ZTL decoy interactors versus a GFP control in Arabidopsis thaliana Col-0 leaves

ZEITLUPE (ZTL) is a blue-light photoreceptor and F-box E3 ubiquitin ligase that marks circadian clock transcription factors for degradation, and it is stabilised in the light by binding GIGANTEA (GI). A FLAG-His-tagged 'decoy' ZTL that cannot ubiquitylate its targets but still binds its partners was expressed from the 35S promoter in wild-type Col-0 plants. It was immunoprecipitated with anti-FLAG beads from leaves harvested 9 h after dawn under 12 h light/12 h dark cycles, and compared with pull-downs of FLAG-His-GFP.

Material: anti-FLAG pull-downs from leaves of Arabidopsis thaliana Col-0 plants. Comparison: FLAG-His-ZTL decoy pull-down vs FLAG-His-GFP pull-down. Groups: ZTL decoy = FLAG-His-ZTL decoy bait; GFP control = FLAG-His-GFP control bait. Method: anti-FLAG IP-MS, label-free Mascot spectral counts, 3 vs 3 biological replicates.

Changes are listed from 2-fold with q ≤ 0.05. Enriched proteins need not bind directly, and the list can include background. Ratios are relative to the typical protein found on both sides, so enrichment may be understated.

Of 1943 proteins tested, 12 were enriched.

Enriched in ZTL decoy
T-complex protein 1 subunit alpha (CCT1) [P28769]: 6.4x, 3/3 agree; T-complex protein 1 subunit eta (CCT7) [Q9SF16]: 5x, 3/3 agree; T-complex protein 1 subunit beta (CCT2) [Q940P8]: 4.7x, 3/3 agree; T-complex protein 1 subunit theta (CCT8) [Q94K05]: 4.7x, 3/3 agree.

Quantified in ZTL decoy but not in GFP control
Adagio protein 1 (ADO1) [Q94BT6]: 3/3 replicates; N-(sulfonatooxy)alkenimidothioic acid sulfate-lyase (epithionitrile-forming) (ESP) [Q8RY71]: 3/3 replicates; Protein GIGANTEA (GI) [Q9SQI2]: 3/3 replicates; Glutathione S-transferase F7 (GSTF7) [Q9SRY5]: 3/3 replicates; Phosphoserine aminotransferase 2, chloroplastic (PSAT2) [Q9SHP0]: 3/3 replicates; 26S proteasome non-ATPase regulatory subunit 7 homolog A (RPN8A) [O24412]: 3/3 replicates; Dynamin-related protein 3B (DRP3B) [Q8LFT2]: 3/3 replicates; 26S proteasome non-ATPase regulatory subunit 7 homolog B (RPN8B) [Q9C774]: 3/3 replicates.

ADO1 (Adagio protein 1) is another name for ZTL itself, so its enrichment confirms the bait was captured, and GIGANTEA co-purifies as its known light-dependent partner. Several subunits of the CCT chaperonin, which folds beta-propeller proteins such as Kelch-repeat domains, are enriched, along with the proteasome lid subunits RPN8A and RPN8B.